## Yersinia pestis fumA Fumarate hydratase class I

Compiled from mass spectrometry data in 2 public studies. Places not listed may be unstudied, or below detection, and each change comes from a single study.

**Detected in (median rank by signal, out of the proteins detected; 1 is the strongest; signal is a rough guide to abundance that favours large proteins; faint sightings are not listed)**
  flea proventriculus (Yersinia pestis with Xenopsylla cheopis) [#210 of 1300 (1 study)]
  cultured cells [#310 of 1600 (1 study)]

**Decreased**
  Yersinia pestis KIM10+ grown in LB broth at 21 °C to mid-exponential phase | hdfR deletion vs wild type, grown at 21 °C | 1.8x (n=5)